## WAS/WASL interacting protein family member 2 (WIPF2), Chlorocebus sabaeus [A0A0D9S326]

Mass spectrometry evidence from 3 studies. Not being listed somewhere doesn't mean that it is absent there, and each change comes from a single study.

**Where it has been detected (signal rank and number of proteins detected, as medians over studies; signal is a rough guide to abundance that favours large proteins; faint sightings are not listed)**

- COS-7 cells — #3000 of 7900 (1 study)
- Vero E6 cells — #3000 of 6100 (1 study)
- Vero E6 cells (Chlorocebus sabaeus with Severe acute respiratory syndrome coronavirus 2) — #2900 of 5300 (2 studies, 2700 to 3200)